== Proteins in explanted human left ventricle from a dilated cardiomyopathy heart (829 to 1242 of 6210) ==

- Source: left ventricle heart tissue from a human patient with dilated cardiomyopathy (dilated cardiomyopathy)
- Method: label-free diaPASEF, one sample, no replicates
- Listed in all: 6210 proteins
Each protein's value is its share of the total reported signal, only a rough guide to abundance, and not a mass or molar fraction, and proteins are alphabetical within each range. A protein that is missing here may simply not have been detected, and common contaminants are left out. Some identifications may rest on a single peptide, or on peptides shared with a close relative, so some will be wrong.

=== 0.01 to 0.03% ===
gene name,name
A1BG,Alpha-1B-glycoprotein
ABCB7,"Iron-sulfur clusters transporter ABCB7, mitochondrial"
ABHD14B,Putative protein-lysine deacylase ABHD14B
ABI3BP,Target of Nesh-SH3
ACAD9,"Complex I assembly factor ACAD9, mitochondrial"
ACOT11,Acyl-coenzyme A thioesterase 11
ACP1,Low molecular weight phosphotyrosine protein phosphatase
ACSF2,"Medium-chain acyl-CoA ligase ACSF2, mitochondrial"
ACTBL2,Beta-actin-like protein 2
ACTR2,Actin-related protein 2
ACTR3,Actin-related protein 3
ACYP2,Acylphosphatase-2
ADCY6/ADCY5,Adenylate cyclase type 6
ADD1,Alpha-adducin
ADH1B,All-trans-retinol dehydrogenase [NAD(+)] ADH1B
AGK,"Acylglycerol kinase, mitochondrial"
AGRN,Agrin
ALAD,Delta-aminolevulinic acid dehydratase
ALDH1A1,Aldehyde dehydrogenase 1A1
ALYREF,THO complex subunit 4
ANP32B,Acidic leucine-rich nuclear phosphoprotein 32 family member B
ANXA3,Annexin A3
AP2S1,AP-2 complex subunit sigma
APEH,Acylamino-acid-releasing enzyme
APOA4,Apolipoprotein A-IV
ARF1,ADP-ribosylation factor 1
ARMC1,Armadillo repeat-containing protein 1
ARMCX2,Armadillo repeat-containing X-linked protein 2
ARPC3,Actin-related protein 2/3 complex subunit 3
ARPC4,Actin-related protein 2/3 complex subunit 4
ASAH1,Acid ceramidase
ATL3,Atlastin-3
ATOX1,Copper transport protein ATOX1
ATP1A2,Sodium/potassium-transporting ATPase subunit alpha-2
ATP1B3,Sodium/potassium-transporting ATPase subunit beta-3
ATP6V0C,V-type proton ATPase 16 kDa proteolipid subunit c
ATP6V1A,V-type proton ATPase catalytic subunit A
AUH,"Methylglutaconyl-CoA hydratase, mitochondrial"
B2M,Beta-2-microglobulin
BCAP29,B-cell receptor-associated protein 29
BCAP31,B-cell receptor-associated protein 31
BCKDHA,"2-oxoisovalerate dehydrogenase subunit alpha, mitochondrial"
BCKDK,Branched-chain alpha-ketoacid dehydrogenase kinase
BCL2L13,Bcl-2-like protein 13
BCS1L,Mitochondrial chaperone BCS1
BST2,Bone marrow stromal antigen 2
BTF3L4,Transcription factor BTF3 homolog 4
C4A/C4B,Complement C4-A
CA4,Carbonic anhydrase 4
CACNB2,Voltage-dependent L-type calcium channel subunit beta-2
CALU,Calumenin
CAPN1,Calpain-1 catalytic subunit
CAPN2,Calpain-2 catalytic subunit
CAPNS1,Calpain small subunit 1
CAPZA1,F-actin-capping protein subunit alpha-1
CAT,Catalase
CCDC141,Coiled-coil domain-containing protein 141
CCT2,T-complex protein 1 subunit beta
CCT4,T-complex protein 1 subunit delta
CCT6A,T-complex protein 1 subunit zeta
CCT8,T-complex protein 1 subunit theta
CD151,CD151 antigen
CD46,Membrane cofactor protein
CD59,CD59 glycoprotein
CD81,CD81 antigen
CDC37,Hsp90 co-chaperone Cdc37
CDH5,Cadherin-5
CFB,Complement factor B
CHP1,Calcineurin B homologous protein 1
CIRBP,Cold-inducible RNA-binding protein
CKAP4,Cytoskeleton-associated protein 4
CLIC1,Chloride intracellular channel protein 1
CNDP2,Cytosolic non-specific dipeptidase
CNN1,Calponin-1
COL12A1,Collagen alpha-1(XII) chain
COL5A2,Collagen alpha-2(V) chain
COL6A6,Collagen alpha-6(VI) chain
COPB2,Coatomer subunit beta'
COPS3,COP9 signalosome complex subunit 3
COPS4,COP9 signalosome complex subunit 4
COQ7,"NADPH-dependent 3-demethoxyubiquinone 3-hydroxylase, mitochondrial"
COQ8A,"Atypical kinase COQ8A, mitochondrial"
CORO1A,Coronin-1A
CRMP1/DPYSL3/DPYSL2,Dihydropyrimidinase-related protein 1
CSE1L,Exportin-2
CSRP1,Cysteine and glycine-rich protein 1
CTTN,Src substrate cortactin
CYP2D7/CYP2D6,Cytochrome P450 2D7
CYP2J2,Cytochrome P450 2J2
CZIB,CXXC motif containing zinc binding protein
DARS2,"Aspartate--tRNA ligase, mitochondrial"
DBI,Acyl-CoA-binding protein
DCTN1,Dynactin subunit 1
DDB1,DNA damage-binding protein 1
DDOST,Dolichyl-diphosphooligosaccharide--protein glycosyltransferase 48 kDa subunit
DDX3X/DDX3Y,ATP-dependent RNA helicase DDX3X
DDX5/DDX17,Probable ATP-dependent RNA helicase DDX5
DHTKD1,2-oxoadipate dehydrogenase complex component E1
DHX9,ATP-dependent RNA helicase A
DIABLO,Diablo IAP-binding mitochondrial protein
DMAC2L,"ATP synthase subunit s, mitochondrial"
DNAJA2,DnaJ homolog subfamily A member 2
DNAJA4,DnaJ homolog subfamily A member 4
DNAJB4,DnaJ homolog subfamily B member 4
DPT,Dermatopontin
DSG2,Desmoglein-2
DSP,Desmoplakin
DTNA,Dystrobrevin alpha
DYNC1LI1,Cytoplasmic dynein 1 light intermediate chain 1
DYNLRB1,Dynein light chain roadblock-type 1
EDC4,Enhancer of mRNA-decapping protein 4
EDF1,Endothelial differentiation-related factor 1
EEA1,Early endosome antigen 1
EEF1D,Elongation factor 1-delta
EFEMP1,EGF-containing fibulin-like extracellular matrix protein 1
EIF1B/EIF1,Eukaryotic translation initiation factor 1b
EIF2S1,Eukaryotic translation initiation factor 2 subunit 1
EIF3A,Eukaryotic translation initiation factor 3 subunit A
EIF3J,Eukaryotic translation initiation factor 3 subunit J
EIF4A2,Eukaryotic initiation factor 4A-II
EIF4A3/EIF4A1/EIF4A2,Eukaryotic initiation factor 4A-III
ELAVL1,ELAV-like protein 1
ELOB,Elongin-B
EMC3,ER membrane protein complex subunit 3
EMILIN1,EMILIN-1
EMILIN2,EMILIN-2
ENO2,Gamma-enolase
EPB41L2,Band 4.1-like protein 2
EPHX1,Epoxide hydrolase 1
EPHX2,Bifunctional epoxide hydrolase 2
ERN1,Serine/threonine-protein kinase/endoribonuclease IRE1
ETHE1,"Persulfide dioxygenase ETHE1, mitochondrial"
EXOG,"Nuclease EXOG, mitochondrial"
FAHD2A,"Oxaloacetate tautomerase FAHD2A, mitochondrial"
FAM98A,Protein FAM98A
FECH,"Ferrochelatase, mitochondrial"
FERMT2,Fermitin family homolog 2
FIS1,Mitochondrial fission 1 protein
FLOT1,Flotillin-1
FLOT2,Flotillin-2
FMOD,Fibromodulin
GAMT,Guanidinoacetate N-methyltransferase
GAS8,Dynein regulatory complex subunit 4
GC,Vitamin D-binding protein
GCDH,"Glutaryl-CoA dehydrogenase, mitochondrial"
GCSH,"Glycine cleavage system H protein, mitochondrial"
GET3,ATPase GET3
GFM1,"Elongation factor G, mitochondrial"
GLOD4,Glyoxalase domain-containing protein 4
GLRX,Glutaredoxin-1
GLRX3,Glutaredoxin-3
GNAI2/GNAI3/GNAO1/…,Guanine nucleotide-binding protein G(i) subunit alpha-2
GNAS,Guanine nucleotide-binding protein G(s) subunit alpha isoforms short
GOLGA2,Golgin subfamily A member 2
GPRIN3,G protein-regulated inducer of neurite outgrowth 3
GPX3,Glutathione peroxidase 3
GRB2,Growth factor receptor-bound protein 2
H2BC11/H2BC17/H2BC3/…,Histone H2B type 1-J
H3C1/H3-3A/H3-4/…,Histone H3.1
HAGH,"Hydroxyacylglutathione hydrolase, mitochondrial"
HAPLN1,Hyaluronan and proteoglycan link protein 1
HARS1/HARS2,"Histidine--tRNA ligase, cytoplasmic"
HCCS,Holocytochrome c-type synthase
HDLBP,Vigilin
HEBP2,Heme-binding protein 2
HMOX2,Heme oxygenase 2
HNRNPA0,Heterogeneous nuclear ribonucleoprotein A0
HNRNPA3,Heterogeneous nuclear ribonucleoprotein A3
HNRNPAB,Heterogeneous nuclear ribonucleoprotein A/B
HNRNPH3,Heterogeneous nuclear ribonucleoprotein H3
HNRNPR,Heterogeneous nuclear ribonucleoprotein R
HNRNPUL2,Heterogeneous nuclear ribonucleoprotein U-like protein 2
HPCAL1/NCALD,Hippocalcin-like protein 1
HPRT1,Hypoxanthine-guanine phosphoribosyltransferase
HSD17B4,Peroxisomal multifunctional enzyme type 2
HSPA6,Heat shock 70 kDa protein 6
HSPB8,Heat shock protein beta-8
HSPE1,"10 kDa heat shock protein, mitochondrial"
HYOU1,Hypoxia up-regulated protein 1
IDH1,Isocitrate dehydrogenase [NADP] cytoplasmic
IGHG4,Immunoglobulin heavy constant gamma 4
IGKV2-28/IGKV2D-28,Immunoglobulin kappa variable 2-28
IGLL5/IGLC1,Immunoglobulin lambda-like polypeptide 5
IGLV3-19,Immunoglobulin lambda variable 3-19
IGLV3-9/IGLV3-21,Immunoglobulin lambda variable 3-9
ILF2,Interleukin enhancer-binding factor 2
IPO5,Importin-5
IQGAP1,Ras GTPase-activating-like protein IQGAP1
ITGA6,Integrin alpha-6
ITGA7,Integrin alpha-7
ITIH4,Inter-alpha-trypsin inhibitor heavy chain H4
JPH2,Junctophilin-2
KIF5B,Kinesin-1 heavy chain
KLHL41,Kelch-like protein 41
KNG1,Kininogen-1
KPNA3/KPNA4,Importin subunit alpha-4
KREMEN2,Kremen protein 2
KRT8,"Keratin, type II cytoskeletal 8"
L2HGDH,"L-2-hydroxyglutarate dehydrogenase, mitochondrial"
LAMA5,Laminin subunit alpha-5
LASP1,LIM and SH3 domain protein 1
LBR,Delta(14)-sterol reductase LBR
LCP1/PLS3/PLS1,Plastin-2
LDHD,"Probable D-lactate dehydrogenase, mitochondrial"
LGALS3BP,Galectin-3-binding protein
LMAN2,Vesicular integral-membrane protein VIP36
LRRC47,Leucine-rich repeat-containing protein 47
LSM2,U6 snRNA-associated Sm-like protein LSm2
LTBP2,Latent-transforming growth factor beta-binding protein 2
MACF1,"Microtubule-actin cross-linking factor 1, isoforms 1/2/3/4/5"
MAGOHB,Protein mago nashi homolog 2
MAP1B,Microtubule-associated protein 1B
MAP2K2/MAP2K1,Dual specificity mitogen-activated protein kinase kinase 2
MAPK3/MAPK1,Mitogen-activated protein kinase 3
MAPRE2/MAPRE1,Microtubule-associated protein RP/EB family member 2
MARCKS,Myristoylated alanine-rich C-kinase substrate
MATR3,Matrin-3
MFAP2,Microfibrillar-associated protein 2
MFN2,Mitofusin-2
MPST,3-mercaptopyruvate sulfurtransferase
MRPL1,Large ribosomal subunit protein uL1m
MRPL15,Large ribosomal subunit protein uL15m
MRPS27,Small ribosomal subunit protein mS27
MT-ND3,NADH-ubiquinone oxidoreductase chain 3
MT-ND5,NADH-ubiquinone oxidoreductase chain 5
MTCH1,Mitochondrial carrier homolog 1
MTHFD1,"C-1-tetrahydrofolate synthase, cytoplasmic"
MYADM,Myeloid-associated differentiation marker
MYH11,Myosin-11
MYL6B/MYL6,Myosin light chain 6B
MYOCD,Myocardin
NAGK,N-acetyl-D-glucosamine kinase
NAP1L4,Nucleosome assembly protein 1-like 4
NAPA/NAPB,Alpha-soluble NSF attachment protein
NARS1,"Asparagine--tRNA ligase, cytoplasmic"
NAXE,NAD(P)H-hydrate epimerase
NCL,Nucleolin
NDRG3,Protein NDRG3
NDRG4,Protein NDRG4
NDUFA1,NADH dehydrogenase [ubiquinone] 1 alpha subcomplex subunit 1
NDUFA3,NADH dehydrogenase [ubiquinone] 1 alpha subcomplex subunit 3
NDUFS6,"NADH dehydrogenase [ubiquinone] iron-sulfur protein 6, mitochondrial"
NEK7,Serine/threonine-protein kinase Nek7
NFS1,Cysteine desulfurase
NLRX1,NLR family member X1
NPEPPS,Puromycin-sensitive aminopeptidase
NRP1,Neuropilin-1
NUDC,Nuclear migration protein nudC
NUTF2,Nuclear transport factor 2
OLA1,Obg-like ATPase 1
OTUB1,Ubiquitin thioesterase OTUB1
PABPC1/PABPC4,Polyadenylate-binding protein 1
PABPC4,Polyadenylate-binding protein 4
PALM2AKAP2,PALM2-AKAP2 fusion protein
PCBD2,Pterin-4-alpha-carbinolamine dehydratase 2
PCBP2,Poly(rC)-binding protein 2
PCCA,"Propionyl-CoA carboxylase alpha chain, mitochondrial"
PCCB,"Propionyl-CoA carboxylase beta chain, mitochondrial"
PCYOX1,Prenylcysteine oxidase 1
PDE1C,"Dual specificity calcium/calmodulin-dependent 3',5'-cyclic nucleotide phosphodiesterase 1C"
PDIA4,Protein disulfide-isomerase A4
PDK2,"[Pyruvate dehydrogenase (acetyl-transferring)] kinase isozyme 2, mitochondrial"
PDXK,Pyridoxal kinase
PFN2,Profilin-2
PGRMC1,Membrane-associated progesterone receptor component 1
PGRMC2,Membrane-associated progesterone receptor component 2
PHKA2,"Phosphorylase b kinase regulatory subunit alpha, liver isoform"
PIN1,Peptidyl-prolyl cis-trans isomerase NIMA-interacting 1
PLPP3,Phospholipid phosphatase 3
PLS3,Plastin-3
PMFBP1,Polyamine-modulated factor 1-binding protein 1
POPDC1,Popeye domain-containing protein 1
PPA1,Inorganic pyrophosphatase
PPFIBP1,Liprin-beta-1
PPIB,Peptidyl-prolyl cis-trans isomerase B
PPIL1,Peptidyl-prolyl cis-trans isomerase-like 1
PPM1B/PPM1A,Protein phosphatase 1B
PPP1R2,Protein phosphatase inhibitor 2
PPP1R7,Protein phosphatase 1 regulatory subunit 7
PPP2CB/PPP2CA,Serine/threonine-protein phosphatase 2A catalytic subunit beta isoform
PRDX4,Peroxiredoxin-4
PREP,Prolyl endopeptidase
PRKAA1,5'-AMP-activated protein kinase catalytic subunit alpha-1
PRKAG2,5'-AMP-activated protein kinase subunit gamma-2
PRKAR2A,cAMP-dependent protein kinase type II-alpha regulatory subunit
PRKDC,DNA-dependent protein kinase catalytic subunit
PSMA7,Proteasome subunit alpha type-7
PSMC1,26S proteasome regulatory subunit 4
PSMC4,26S proteasome regulatory subunit 6B
PSMC6,26S proteasome regulatory subunit 10B
PSMD1,26S proteasome non-ATPase regulatory subunit 1
PSMD11,26S proteasome non-ATPase regulatory subunit 11
PSMD2,26S proteasome non-ATPase regulatory subunit 2
PSME2,Proteasome activator complex subunit 2
PTGFRN,Prostaglandin F2 receptor negative regulator
PTGR1,Prostaglandin reductase 1
PTGR3,Prostaglandin reductase 3
PTPA,Serine/threonine-protein phosphatase 2A activator
PUF60,Poly(U)-binding-splicing factor PUF60
PYGM,"Glycogen phosphorylase, muscle form"
QPRT,Nicotinate-nucleotide pyrophosphorylase [carboxylating]
RAB14,Ras-related protein Rab-14
RAB1A/RAB1B,Ras-related protein Rab-1A
RAB2A/RAB2B,Ras-related protein Rab-2A
RAB5A/RAB5C/RAB5B,Ras-related protein Rab-5A
RAB5C,Ras-related protein Rab-5C
RAB6A,Ras-related protein Rab-6A
RAD23B,UV excision repair protein RAD23 homolog B
RALA/RALB,Ras-related protein Ral-A
RAP1B/RAP1A,Ras-related protein Rap-1b
RARS1,"Arginine--tRNA ligase, cytoplasmic"
RASAL2,Ras GTPase-activating protein nGAP
RBMX/RBMXL1,"RNA-binding motif protein, X chromosome"
RCN2,Reticulocalbin-2
RDH13,Retinol dehydrogenase 13
RDX,Radixin
REXO2,"Oligoribonuclease, mitochondrial"
RPL10A,Large ribosomal subunit protein uL1
RPL11,Large ribosomal subunit protein uL5
RPL13,Large ribosomal subunit protein eL13
RPL13A,Large ribosomal subunit protein uL13
RPL18,Large ribosomal subunit protein eL18
RPL23A,Large ribosomal subunit protein uL23
RPL24,Large ribosomal subunit protein eL24
RPL38,Large ribosomal subunit protein eL38
RPL6,Large ribosomal subunit protein eL6
RPLP2,Large ribosomal subunit protein P2
RPN2,Dolichyl-diphosphooligosaccharide--protein glycosyltransferase subunit 2
RPS10,Small ribosomal subunit protein eS10
RPS15,Small ribosomal subunit protein uS19
RPS17,Small ribosomal subunit protein eS17
RPS21,Small ribosomal subunit protein eS21
RPS25,Small ribosomal subunit protein eS25
RPS4X,"Small ribosomal subunit protein eS4, X isoform"
RTN3,Reticulon-3
RUVBL1,RuvB-like 1
RUVBL2,RuvB-like 2
S100A4,Protein S100-A4
SCCPDH,Saccharopine dehydrogenase-like oxidoreductase
SDR39U1,Epimerase family protein SDR39U1
SEC22B,Vesicle-trafficking protein SEC22b
SEC23A,Protein transport protein Sec23A
SEC24C,Protein transport protein Sec24C
SEPTIN11,Septin-11
SEPTIN8,Septin-8
SERBP1,SERPINE1 mRNA-binding protein 1
SERPINB1,Leukocyte elastase inhibitor
SERPING1,Plasma protease C1 inhibitor
SET,Protein SET
SFPQ,"Splicing factor, proline- and glutamine-rich"
SFXN1,Sideroflexin-1
SGCB,Beta-sarcoglycan
SGTA,Small glutamine-rich tetratricopeptide repeat-containing protein alpha
SKP1,S-phase kinase-associated protein 1
SLC16A7,Monocarboxylate transporter 2
SLC25A6,ADP/ATP translocase 3
SLC27A1,Long-chain fatty acid transport protein 1
SLIRP,"SRA stem-loop-interacting RNA-binding protein, mitochondrial"
SNRPB/SNRPN,Small nuclear ribonucleoprotein-associated proteins B and B'
SNTA1,Alpha-1-syntrophin
SPR,Sepiapterin reductase
SPRYD4,SPRY domain-containing protein 4
SSB,Lupus La protein
SSBP1,"Single-stranded DNA-binding protein, mitochondrial"
SSPN,Sarcospan
ST13,Hsc70-interacting protein
STBD1,Starch-binding domain-containing protein 1
STRAP,Serine-threonine kinase receptor-associated protein
STRN,Striatin
SUMO2,Small ubiquitin-related modifier 2
SVIL,Supervillin
SYNM,Synemin
TACO1,Translational activator of cytochrome c oxidase 1
TAF15,TATA-binding protein-associated factor 2N
TALDO1,Transaldolase
TANGO2,Transport and Golgi organization protein 2 homolog
TBCA,Tubulin-specific chaperone A
TCP1,T-complex protein 1 subunit alpha
TECRL,"Trans-2,3-enoyl-CoA reductase-like"
TFG,Protein TFG
TGFB1I1,Transforming growth factor beta-1-induced transcript 1 protein
TIMM23/TIMM23B,Mitochondrial import inner membrane translocase subunit Tim23
TIMM50,Mitochondrial import inner membrane translocase subunit TIM50
TINAGL1,Tubulointerstitial nephritis antigen-like
TIPRL,TIP41-like protein
TKT,Transketolase
TMED2,Transmembrane emp24 domain-containing protein 2
TMEM43,Transmembrane protein 43
TMPO,"Lamina-associated polypeptide 2, isoform alpha"
TNS1,Tensin-1
TNS2/TNS3/TNS1,Tensin-2
TOMM22,Mitochondrial import receptor subunit TOM22 homolog
TOMM70,Mitochondrial import receptor subunit TOM70
TPD52L2,Tumor protein D54
TPP1,Tripeptidyl-peptidase 1
TSN,Translin
TST,Thiosulfate sulfurtransferase
TWF2,Twinfilin-2
TXLNB,Beta-taxilin
TXN2,"Thioredoxin, mitochondrial"
TXNL1,Thioredoxin-like protein 1
U2AF2,Splicing factor U2AF 65 kDa subunit
UBE2N,Ubiquitin-conjugating enzyme E2 N
UCHL1,Ubiquitin carboxyl-terminal hydrolase isozyme L1
UFD1,Ubiquitin recognition factor in ER-associated degradation protein 1
UQCC1,Ubiquinol-cytochrome c reductase complex assembly factor 1
USO1,General vesicular transport factor p115
USP17L3/USP17L5/USP17L15/…,Ubiquitin carboxyl-terminal hydrolase 17-like protein 3
USP5,Ubiquitin carboxyl-terminal hydrolase 5
VPS29,Vacuolar protein sorting-associated protein 29
VPS35,Vacuolar protein sorting-associated protein 35
XPNPEP1,Xaa-Pro aminopeptidase 1
XRCC5,X-ray repair cross-complementing protein 5
YWHAH,14-3-3 protein eta